**Tropomyosin 1 (TPM1), Canis lupus**

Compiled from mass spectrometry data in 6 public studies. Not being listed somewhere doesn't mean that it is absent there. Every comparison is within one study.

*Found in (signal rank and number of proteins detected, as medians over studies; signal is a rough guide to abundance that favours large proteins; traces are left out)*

endothelial colony-forming cells — rank 1600 of 7200 (1 study)
mammary tumor — rank 920 of 2000 (1 study)
MDCK cells (Canis lupus familiaris with Influenza A virus) — rank 860 of 1300 (1 study)

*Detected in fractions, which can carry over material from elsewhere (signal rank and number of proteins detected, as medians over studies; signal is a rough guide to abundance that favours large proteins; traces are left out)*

distal colon, mucus — rank 180 of 3600 (1 study)
jejunum, mucus — rank 180 of 3500 (1 study)
duodenum, mucus — rank 200 of 3300 (1 study)
proximal colon, mucus — rank 200 of 3200 (1 study)
cecum, mucus — rank 210 of 2700 (1 study)
ileum, mucus — rank 220 of 3100 (1 study)
adipose-derived mesenchymal stem cells, culture medium — rank 93 of 400 (1 study)

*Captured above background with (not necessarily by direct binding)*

Pals1-APEX2-EGFP with H2O2 (0 min) vs no-peroxide control, in streptavidin pull-downs of APEX2 proximity-labelled proteins from MDCK-II cells: quantified only in Pals1 0 min (n=3)